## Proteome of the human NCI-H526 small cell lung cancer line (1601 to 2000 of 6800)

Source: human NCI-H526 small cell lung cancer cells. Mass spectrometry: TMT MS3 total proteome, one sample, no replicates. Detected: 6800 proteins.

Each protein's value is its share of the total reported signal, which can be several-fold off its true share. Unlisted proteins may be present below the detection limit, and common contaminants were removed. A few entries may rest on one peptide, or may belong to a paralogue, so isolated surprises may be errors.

Symbol	Protein	Amount (%)
DCUN1D1	DCN1-like protein 1	0.018
ARHGEF7	Rho guanine nucleotide exchange factor 7	0.018
NOC3L	Nucleolar complex protein 3 homolog	0.018
PMPCB	Mitochondrial-processing peptidase subunit beta	0.018
UTP23	rRNA-processing protein UTP23 homolog	0.018
CAMK2D	Calcium/calmodulin-dependent protein kinase type II subunit delta	0.018
RAB21	Ras-related protein Rab-21	0.018
DDX47	Probable ATP-dependent RNA helicase DDX47	0.018
NCDN	Neurochondrin	0.018
ZNF326	DBIRD complex subunit ZNF326	0.018
RABEP1	Rab GTPase-binding effector protein 1	0.018
INTS14	Integrator complex subunit 14	0.018
EFHD2	EF-hand domain-containing protein D2	0.018
MRPL49	Large ribosomal subunit protein mL49	0.018
NT5C	5'(3')-deoxyribonucleotidase, cytosolic type	0.018
FLAD1	FAD synthase	0.018
EXOC1	Exocyst complex component 1	0.018
AIF1L	Allograft inflammatory factor 1-like	0.018
NUP85	Nuclear pore complex protein Nup85	0.018
WDR70	WD repeat-containing protein 70	0.018
WDR36	WD repeat-containing protein 36	0.018
GRK2	Beta-adrenergic receptor kinase 1	0.018
TUBB	Tubulin beta chain	0.018
MRPL3	Large ribosomal subunit protein uL3m	0.018
MRPL15	Large ribosomal subunit protein uL15m	0.018
ANAPC7	Anaphase-promoting complex subunit 7	0.018
ZC2HC1A	Zinc finger C2HC domain-containing protein 1A	0.018
GSE1	Genetic suppressor element 1	0.018
SLC7A5	Large neutral amino acids transporter small subunit 1	0.018
MRPS31	Small ribosomal subunit protein mS31	0.018
PQBP1	Polyglutamine-binding protein 1	0.018
HECTD4	Probable E3 ubiquitin-protein ligase HECTD4	0.018
LRRC59	Leucine-rich repeat-containing protein 59	0.018
TNPO3	Transportin-3	0.018
ALDH5A1	Succinate-semialdehyde dehydrogenase, mitochondrial	0.018
AVL9	Late secretory pathway protein AVL9 homolog	0.018
BOLA2	BolA-like protein 2	0.018
MOV10	Helicase MOV-10	0.018
STXBP1	Syntaxin-binding protein 1	0.018
PFDN5	Prefoldin subunit 5	0.018
CLPB	Mitochondrial disaggregase	0.018
BAZ1A	Bromodomain adjacent to zinc finger domain protein 1A	0.018
PPOX	Protoporphyrinogen oxidase	0.018
STARD10	START domain-containing protein 10	0.018
GOLGA3	Golgin subfamily A member 3	0.018
ZNF830	Zinc finger protein 830	0.018
MED17	Mediator of RNA polymerase II transcription subunit 17	0.018
UTP20	Small subunit processome component 20 homolog	0.018
PITPNB	Phosphatidylinositol transfer protein beta isoform	0.018
FAM120A	Constitutive coactivator of PPAR-gamma-like protein 1	0.018
DHCR7	7-dehydrocholesterol reductase	0.018
NDUFAB1	Acyl carrier protein, mitochondrial	0.018
ARHGAP1	Rho GTPase-activating protein 1	0.018
RBM34	RNA-binding protein 34	0.018
MTAP	S-methyl-5'-thioadenosine phosphorylase	0.018
TRMT6	tRNA (adenine(58)-N(1))-methyltransferase non-catalytic subunit TRM6	0.018
CASP3	Caspase-3	0.018
NELFB	Negative elongation factor B	0.018
NDUFS7	NADH dehydrogenase [ubiquinone] iron-sulfur protein 7, mitochondrial	0.018
RMDN1	Regulator of microtubule dynamics protein 1	0.018
SMAP	Small acidic protein	0.018
SNF8	Vacuolar-sorting protein SNF8	0.018
GSTZ1	Maleylacetoacetate isomerase	0.018
DDAH1	N(G),N(G)-dimethylarginine dimethylaminohydrolase 1	0.018
ANKLE2	Ankyrin repeat and LEM domain-containing protein 2	0.018
ESF1	ESF1 homolog	0.018
ZNF280C	Zinc finger protein 280C	0.018
TRIM24	Transcription intermediary factor 1-alpha	0.017
PIK3C2A	Phosphatidylinositol 4-phosphate 3-kinase C2 domain-containing subunit alpha	0.017
TARDBP	TAR DNA-binding protein 43	0.017
ACTR1B	Beta-centractin	0.017
TLK1	Serine/threonine-protein kinase tousled-like 1	0.017
LPCAT3	Lysophospholipid acyltransferase 5	0.017
CLASP1	CLIP-associating protein 1	0.017
PPIL4	Peptidyl-prolyl cis-trans isomerase-like 4	0.017
ERP29	Endoplasmic reticulum resident protein 29	0.017
DYNLL1	Dynein light chain 1, cytoplasmic	0.017
GORASP2	Golgi reassembly-stacking protein 2	0.017
PSAP	Prosaposin	0.017
POLR3D	DNA-directed RNA polymerase III subunit RPC4	0.017
EIF3F	Eukaryotic translation initiation factor 3 subunit F	0.017
DNAJC19	Mitochondrial import inner membrane translocase subunit TIM14	0.017
ACOX1	Peroxisomal acyl-coenzyme A oxidase 1	0.017
CDKN2AIP	CDKN2A-interacting protein	0.017
ZC3H7A	Zinc finger CCCH domain-containing protein 7A	0.017
RNPS1	RNA-binding protein with serine-rich domain 1	0.017
PTRHD1	Putative peptidyl-tRNA hydrolase PTRHD1	0.017
PMPCA	Mitochondrial-processing peptidase subunit alpha	0.017
DIS3L2	DIS3-like exonuclease 2	0.017
RBBP6	E3 ubiquitin-protein ligase RBBP6	0.017
PES1	Pescadillo homolog	0.017
ADD1	Alpha-adducin	0.017
SMNDC1	Survival of motor neuron-related-splicing factor 30	0.017
RCOR1	REST corepressor 1	0.017
UBE2V2	Ubiquitin-conjugating enzyme E2 variant 2	0.017
FXR2	RNA-binding protein FXR2	0.017
ZMYM3	Zinc finger MYM-type protein 3	0.017
SMARCE1	SWI/SNF-related matrix-associated actin-dependent regulator of chromatin subfamily E member 1	0.017
EIF4E	Eukaryotic translation initiation factor 4E	0.017
DOCK6	Dedicator of cytokinesis protein 6	0.017
CLASP2	CLIP-associating protein 2	0.017
EIF1AY	Eukaryotic translation initiation factor 1A, Y-chromosomal	0.017
TPRKB	EKC/KEOPS complex subunit TPRKB	0.017
DDI2	Protein DDI1 homolog 2	0.017
CDK7	Cyclin-dependent kinase 7	0.017
XAB2	Pre-mRNA-splicing factor SYF1	0.017
POP1	Ribonucleases P/MRP protein subunit POP1	0.017
RBM27	RNA-binding protein 27	0.017
GABPA	GA-binding protein alpha chain	0.017
PSMD7	26S proteasome non-ATPase regulatory subunit 7	0.017
NUP43	Nucleoporin Nup43	0.017
COG1	Conserved oligomeric Golgi complex subunit 1	0.017
QSER1	Glutamine and serine-rich protein 1	0.017
PCBP3	Poly(rC)-binding protein 3	0.017
DDT	D-dopachrome decarboxylase	0.017
CD59	CD59 glycoprotein	0.017
RBMX2	RNA-binding motif protein, X-linked 2	0.017
ACAP2	Arf-GAP with coiled-coil, ANK repeat and PH domain-containing protein 2	0.017
NDUFA9	NADH dehydrogenase [ubiquinone] 1 alpha subcomplex subunit 9, mitochondrial	0.017
FN3KRP	Ketosamine-3-kinase	0.017
MRPL21	Large ribosomal subunit protein bL21m	0.017
ATAD2	ATPase family AAA domain-containing protein 2	0.017
PHF14	PHD finger protein 14	0.017
WASH2P	WAS protein family homolog 2	0.017
RRM2B	Ribonucleoside-diphosphate reductase subunit M2 B	0.017
FLYWCH2	FLYWCH family member 2	0.017
ZMAT2	Zinc finger matrin-type protein 2	0.017
CTR9	RNA polymerase-associated protein CTR9 homolog	0.017
XPO4	Exportin-4	0.017
EXOC4	Exocyst complex component 4	0.017
PIK3C3	Phosphatidylinositol 3-kinase catalytic subunit type 3	0.017
SKP1	S-phase kinase-associated protein 1	0.017
APIP	Methylthioribulose-1-phosphate dehydratase	0.017
GPX4	Phospholipid hydroperoxide glutathione peroxidase GPX4	0.017
RAB5A	Ras-related protein Rab-5A	0.017
UFL1	E3 UFM1-protein ligase 1	0.017
ORC5	Origin recognition complex subunit 5	0.017
ICA1	Islet cell autoantigen 1	0.017
DCAF8	DDB1- and CUL4-associated factor 8	0.017
PHC2	Polyhomeotic-like protein 2	0.017
TWF1	Twinfilin-1	0.017
DLG2	Disks large homolog 2	0.017
POLR3B	DNA-directed RNA polymerase III subunit RPC2	0.017
TMEM70	Transmembrane protein 70, mitochondrial	0.017
RAB14	Ras-related protein Rab-14	0.017
UFD1	Ubiquitin recognition factor in ER-associated degradation protein 1	0.017
CGGBP1	CGG triplet repeat-binding protein 1	0.017
S100A11	Protein S100-A11	0.017
DNTTIP1	Deoxynucleotidyltransferase terminal-interacting protein 1	0.017
ZC3H4	Zinc finger CCCH domain-containing protein 4	0.017
SAP18	Histone deacetylase complex subunit SAP18	0.017
CPSF4	Cleavage and polyadenylation specificity factor subunit 4	0.017
MIER1	Mesoderm induction early response protein 1	0.017
ACTR2	Actin-related protein 2	0.017
KIF4A	Chromosome-associated kinesin KIF4A	0.017
MCAM	Cell surface glycoprotein MUC18	0.017
PTBP3	Polypyrimidine tract-binding protein 3	0.017
TBL1X	F-box-like/WD repeat-containing protein TBL1X	0.017
UTP6	U3 small nucleolar RNA-associated protein 6 homolog	0.017
RPN2	Dolichyl-diphosphooligosaccharide--protein glycosyltransferase subunit 2	0.017
IGBP1	Immunoglobulin-binding protein 1	0.017
METAP2	Methionine aminopeptidase 2	0.017
PSD2	PH and SEC7 domain-containing protein 2	0.017
KDM4A	Lysine-specific demethylase 4A	0.017
WDR89	WD repeat-containing protein 89	0.017
COG5	Conserved oligomeric Golgi complex subunit 5	0.017
CD9	CD9 antigen	0.017
CMTR1	Cap-specific mRNA (nucleoside-2'-O-)-methyltransferase 1	0.017
COG2	Conserved oligomeric Golgi complex subunit 2	0.017
PSME4	Proteasome activator complex subunit 4	0.017
COPS6	COP9 signalosome complex subunit 6	0.017
RAB22A	Ras-related protein Rab-22A	0.017
CHGB	Secretogranin-1	0.017
MIX23	Protein MIX23	0.017
EHBP1	EH domain-binding protein 1	0.017
DRG1	Developmentally-regulated GTP-binding protein 1	0.017
SYP	Synaptophysin	0.017
DCAF7	DDB1- and CUL4-associated factor 7	0.017
ERP44	Endoplasmic reticulum resident protein 44	0.017
MRPL32	Large ribosomal subunit protein bL32m	0.017
POGLUT1	Protein O-glucosyltransferase 1	0.017
AKAP1	A-kinase anchor protein 1, mitochondrial	0.017
GMDS	GDP-mannose 4,6 dehydratase	0.017
ARRB2	Beta-arrestin-2	0.017
USP8	Ubiquitin carboxyl-terminal hydrolase 8	0.017
GIGYF2	GRB10-interacting GYF protein 2	0.017
IFI30	Gamma-interferon-inducible lysosomal thiol reductase	0.017
NPLOC4	Nuclear protein localization protein 4 homolog	0.017
RAB3IP	Rab-3A-interacting protein	0.017
EIPR1	EARP and GARP complex-interacting protein 1	0.017
PSMC5	26S proteasome regulatory subunit 8	0.016
GNPNAT1	Glucosamine 6-phosphate N-acetyltransferase	0.016
FMR1	Fragile X messenger ribonucleoprotein 1	0.016
PHRF1	PHD and RING finger domain-containing protein 1	0.016
NCAPG	Condensin complex subunit 3	0.016
KIFBP	KIF-binding protein	0.016
TTC38	Tetratricopeptide repeat protein 38	0.016
AUH	Methylglutaconyl-CoA hydratase, mitochondrial	0.016
TPD52L2	Tumor protein D54	0.016
U2AF1	Splicing factor U2AF 35 kDa subunit	0.016
MTA3	Metastasis-associated protein MTA3	0.016
VDAC3	Non-selective voltage-gated ion channel VDAC3	0.016
RAB3GAP1	Rab3 GTPase-activating protein catalytic subunit	0.016
SDF2L1	Stromal cell-derived factor 2-like protein 1	0.016
HARS1	Histidine--tRNA ligase, cytoplasmic	0.016
MEN1	Menin	0.016
MRPL37	Large ribosomal subunit protein mL37	0.016
SEC62	Translocation protein SEC62	0.016
RRP12	RRP12-like protein	0.016
TNKS1BP1	182 kDa tankyrase-1-binding protein	0.016
GK	Glycerol kinase	0.016
COQ3	Ubiquinone biosynthesis O-methyltransferase, mitochondrial	0.016
SEPTIN11	Septin-11	0.016
ATP5PO	ATP synthase peripheral stalk subunit OSCP, mitochondrial	0.016
UBFD1	Ubiquitin domain-containing protein UBFD1	0.016
BMS1	Ribosome biogenesis protein BMS1 homolog	0.016
HLA-A	HLA class I histocompatibility antigen, A alpha chain	0.016
SUN1	SUN domain-containing protein 1	0.016
SLC25A13	Electrogenic aspartate/glutamate antiporter SLC25A13, mitochondrial	0.016
DYNLL2	Dynein light chain 2, cytoplasmic	0.016
TEX10	Testis-expressed protein 10	0.016
PIGS	GPI-anchor transamidase component PIGS	0.016
PRKAR2B	cAMP-dependent protein kinase type II-beta regulatory subunit	0.016
TAP2	Antigen peptide transporter 2	0.016
ANAPC1	Anaphase-promoting complex subunit 1	0.016
SERGEF	Secretion-regulating guanine nucleotide exchange factor	0.016
CCDC6	Coiled-coil domain-containing protein 6	0.016
HPCAL1	Hippocalcin-like protein 1	0.016
CRYZL1	Quinone oxidoreductase-like protein 1	0.016
IRF2BPL	Probable E3 ubiquitin-protein ligase IRF2BPL	0.016
CSNK2B	Casein kinase II subunit beta	0.016
GTF3C2	General transcription factor 3C polypeptide 2	0.016
ATXN2L	Ataxin-2-like protein	0.016
LZIC	Protein LZIC	0.016
HGF	Hepatocyte growth factor	0.016
SMC6	Structural maintenance of chromosomes protein 6	0.016
MSI2	RNA-binding protein Musashi homolog 2	0.016
NUP188	Nucleoporin NUP188	0.016
KYAT3	Kynurenine--oxoglutarate transaminase 3	0.016
PPP4R3B	Serine/threonine-protein phosphatase 4 regulatory subunit 3B	0.016
PTS	6-pyruvoyl tetrahydrobiopterin synthase	0.016
EPHX2	Bifunctional epoxide hydrolase 2	0.016
NEDD8	Ubiquitin-like protein NEDD8	0.016
EI24	Etoposide-induced protein 2.4 homolog	0.016
PRPSAP1	Phosphoribosyl pyrophosphate synthase-associated protein 1	0.016
RAP1GAP2	Rap1 GTPase-activating protein 2	0.016
PTPN6	Tyrosine-protein phosphatase non-receptor type 6	0.016
MECP2	Methyl-CpG-binding protein 2	0.016
NDUFS8	NADH dehydrogenase [ubiquinone] iron-sulfur protein 8, mitochondrial	0.016
AASDHPPT	L-aminoadipate-semialdehyde dehydrogenase-phosphopantetheinyl transferase	0.016
EEF1E1	Eukaryotic translation elongation factor 1 epsilon-1	0.016
POLR3A	DNA-directed RNA polymerase III subunit RPC1	0.016
DDX19B	ATP-dependent RNA helicase DDX19B	0.016
PRPF38B	Pre-mRNA-splicing factor 38B	0.016
NDC1	Nucleoporin NDC1	0.016
ANLN	Anillin	0.016
TIMM9	Mitochondrial import inner membrane translocase subunit Tim9	0.016
AHCTF1	Protein ELYS	0.016
RPS25	Small ribosomal subunit protein eS25	0.016
YARS2	Tyrosine--tRNA ligase, mitochondrial	0.016
ACBD3	Golgi resident protein GCP60	0.016
SLC25A31	ADP/ATP translocase 4	0.016
NLE1	Notchless protein homolog 1	0.016
COQ5	2-methoxy-6-polyprenyl-1,4-benzoquinol methylase, mitochondrial	0.016
LNPK	Endoplasmic reticulum junction formation protein lunapark	0.016
CAND2	Cullin-associated NEDD8-dissociated protein 2	0.016
DYNC1LI2	Cytoplasmic dynein 1 light intermediate chain 2	0.016
BIRC6	Dual E2 ubiquitin-conjugating enzyme/E3 ubiquitin-protein ligase BIRC6	0.016
NUP107	Nuclear pore complex protein Nup107	0.016
LMAN2	Vesicular integral-membrane protein VIP36	0.016
MBD3	Methyl-CpG-binding domain protein 3	0.016
LTN1	E3 ubiquitin-protein ligase listerin	0.016
FKBP11	Peptidyl-prolyl cis-trans isomerase FKBP11	0.016
NEDD1	Protein NEDD1	0.016
PAK3	Serine/threonine-protein kinase PAK 3	0.016
TMED9	Transmembrane emp24 domain-containing protein 9	0.016
CEP350	Centrosome-associated protein 350	0.016
PADI2	Protein-arginine deiminase type-2	0.016
STAT3	Signal transducer and activator of transcription 3	0.016
EIF2AK4	eIF-2-alpha kinase GCN2	0.016
RPL15	Large ribosomal subunit protein eL15	0.016
SQLE	Squalene monooxygenase	0.016
TST	Thiosulfate sulfurtransferase	0.016
USP10	Ubiquitin carboxyl-terminal hydrolase 10	0.016
SNX27	Sorting nexin-27	0.016
SNX12	Sorting nexin-12	0.016
STRN4	Striatin-4	0.016
DDA1	DET1- and DDB1-associated protein 1	0.015
ARMT1	Damage-control phosphatase ARMT1	0.015
THOP1	Thimet oligopeptidase	0.015
UBAP2	Ubiquitin-associated protein 2	0.015
AHSA1	Activator of 90 kDa heat shock protein ATPase homolog 1	0.015
STAM	Signal transducing adapter molecule 1	0.015
BCAS2	Pre-mRNA-splicing factor SPF27	0.015
GLA	Alpha-galactosidase A	0.015
INTS3	Integrator complex subunit 3	0.015
ACBD6	Acyl-CoA-binding domain-containing protein 6	0.015
TXNRD2	Thioredoxin reductase 2, mitochondrial	0.015
ALDH4A1	Delta-1-pyrroline-5-carboxylate dehydrogenase, mitochondrial	0.015
PPWD1	Peptidylprolyl isomerase domain and WD repeat-containing protein 1	0.015
MTOR	Serine/threonine-protein kinase mTOR	0.015
CHMP4A	Charged multivesicular body protein 4a	0.015
PCBP2	Poly(rC)-binding protein 2	0.015
PTCD3	Small ribosomal subunit protein mS39	0.015
RNF20	E3 ubiquitin-protein ligase BRE1A	0.015
AK1	Adenylate kinase isoenzyme 1	0.015
EXOSC6	Exosome complex component MTR3	0.015
KIF2A	Kinesin-like protein KIF2A	0.015
EXOC5	Exocyst complex component 5	0.015
UBE2K	Ubiquitin-conjugating enzyme E2 K	0.015
PRPF38A	Pre-mRNA-splicing factor 38A	0.015
SNRPB	Small nuclear ribonucleoprotein-associated proteins B and B'	0.015
FADS2	Acyl-CoA 6-desaturase	0.015
KDM2A	Lysine-specific demethylase 2A	0.015
PDRG1	p53 and DNA damage-regulated protein 1	0.015
CBR4	3-oxoacyl-[acyl-carrier-protein] reductase	0.015
FXN	Frataxin, mitochondrial	0.015
ARFGEF1	Brefeldin A-inhibited guanine nucleotide-exchange protein 1	0.015
CDC27	Cell division cycle protein 27 homolog	0.015
SCLY	Selenocysteine lyase	0.015
BUD31	Protein BUD31 homolog	0.015
FKBP8	Peptidyl-prolyl cis-trans isomerase FKBP8	0.015
SCCPDH	Saccharopine dehydrogenase-like oxidoreductase	0.015
MRTO4	mRNA turnover protein 4 homolog	0.015
NUSAP1	Nucleolar and spindle-associated protein 1	0.015
CUTA	Protein CutA	0.015
PSMC4	26S proteasome regulatory subunit 6B	0.015
ATG3	Ubiquitin-like-conjugating enzyme ATG3	0.015
TBC1D24	TBC1 domain family member 24	0.015
SNX5	Sorting nexin-5	0.015
PSMD10	26S proteasome non-ATPase regulatory subunit 10	0.015
FUBP3	Far upstream element-binding protein 3	0.015
FAM210A	Protein FAM210A	0.015
ATP6V1D	V-type proton ATPase subunit D	0.015
HINT2	Adenosine 5'-monophosphoramidase HINT2	0.015
NDUFA5	NADH dehydrogenase [ubiquinone] 1 alpha subcomplex subunit 5	0.015
NRAS	GTPase NRas	0.015
CBX4	E3 SUMO-protein ligase CBX4	0.015
CWF19L2	CWF19-like protein 2	0.015
FAM50A	Protein FAM50A	0.015
BROX	BRO1 domain-containing protein BROX	0.015
CWC15	Spliceosome-associated protein CWC15 homolog	0.015
HSD17B12	Very-long-chain 3-oxoacyl-CoA reductase	0.015
MAPRE1	Microtubule-associated protein RP/EB family member 1	0.015
GTF2E2	Transcription initiation factor IIE subunit beta	0.015
PITHD1	PITH domain-containing protein 1	0.015
SMU1	WD40 repeat-containing protein SMU1	0.015
HUS1	Checkpoint protein HUS1	0.015
AIP	AH receptor-interacting protein	0.015
PCIF1	mRNA (2'-O-methyladenosine-N(6)-)-methyltransferase	0.015
ABCB7	Iron-sulfur clusters transporter ABCB7, mitochondrial	0.015
UBR1	E3 ubiquitin-protein ligase UBR1	0.015
RPRD2	Regulation of nuclear pre-mRNA domain-containing protein 2	0.015
TERF2IP	Telomeric repeat-binding factor 2-interacting protein 1	0.015
POLR2G	DNA-directed RNA polymerase II subunit RPB7	0.015
NCK1	SH2/SH3 adapter protein NCK1	0.015
SLC16A1	Monocarboxylate transporter 1	0.015
EXOSC9	Exosome complex component RRP45	0.015
TUBGCP3	Gamma-tubulin complex component 3	0.015
SON	Protein SON	0.015
FDX1	Adrenodoxin, mitochondrial	0.015
DICER1	Endoribonuclease Dicer	0.015
UTP15	U3 small nucleolar RNA-associated protein 15 homolog	0.015
GTPBP10	GTP-binding protein 10	0.015
TBC1D23	TBC1 domain family member 23	0.015
TCF25	Ribosome quality control complex subunit TCF25	0.015
CCDC47	PAT complex subunit CCDC47	0.015
ENOPH1	Enolase-phosphatase E1	0.015
IRF2BP1	Interferon regulatory factor 2-binding protein 1	0.015
PDXDC1	Pyridoxal-dependent decarboxylase domain-containing protein 1	0.015
GTF2B	Transcription initiation factor IIB	0.015
RAB18	Ras-related protein Rab-18	0.015
COMMD3	COMM domain-containing protein 3	0.015
RFC3	Replication factor C subunit 3	0.015
NAA35	N-alpha-acetyltransferase 35, NatC auxiliary subunit	0.015
IPO9	Importin-9	0.015
CIRBP	Cold-inducible RNA-binding protein	0.015
MRPS22	Small ribosomal subunit protein mS22	0.015
FOXK1	Forkhead box protein K1	0.015
TTC9C	Tetratricopeptide repeat protein 9C	0.015
SCPEP1	Retinoid-inducible serine carboxypeptidase	0.015
APOOL	MICOS complex subunit MIC27	0.015
TBRG4	FAST kinase domain-containing protein 4	0.015
ITPR1	Inositol 1,4,5-trisphosphate-gated calcium channel ITPR1	0.015
MPRIP	Myosin phosphatase Rho-interacting protein	0.015
SCAF8	SR-related and CTD-associated factor 8	0.015
ISOC2	Isochorismatase domain-containing protein 2	0.015
AP3M1	AP-3 complex subunit mu-1	0.015
RABGAP1L	Rab GTPase-activating protein 1-like	0.015
TAOK1	Serine/threonine-protein kinase TAO1	0.015
POLR2L	DNA-directed RNA polymerases I, II, and III subunit RPABC5	0.015
OSGEP	tRNA N6-adenosine threonylcarbamoyltransferase	0.015
PRKAR1A	cAMP-dependent protein kinase type I-alpha regulatory subunit	0.015
SEPTIN5	Septin-5	0.015
CTSD	Cathepsin D	0.015
PCYT2	Ethanolamine-phosphate cytidylyltransferase	0.015
PLOD2	Procollagen-lysine,2-oxoglutarate 5-dioxygenase 2	0.015
RHOG	Rho-related GTP-binding protein RhoG	0.015
GYS1	Glycogen [starch] synthase, muscle	0.015
SRSF9	Serine/arginine-rich splicing factor 9	0.015